Aedes aegypti 5574648 – Elongation factor 1-gamma

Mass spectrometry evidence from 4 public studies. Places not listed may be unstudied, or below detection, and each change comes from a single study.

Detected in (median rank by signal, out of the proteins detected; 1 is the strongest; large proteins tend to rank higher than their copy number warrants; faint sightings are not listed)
• embryo (Aedes aegypti with Wolbachia pipientis) — #22 of 1000 (1 study)
• Aag-2 cells — #46 of 1400 (1 study)
• Aag-2 cells (Aedes aegypti with Chikungunya virus) — #45 of 1300 (1 study)
• midgut — #76 of 2900 (1 study)
• testis (Aedes aegypti with Wolbachia pipientis) — #83 of 2400 (1 study)
• larva — #99 of 860 (1 study)
• adult female — #320 of 450 (1 study)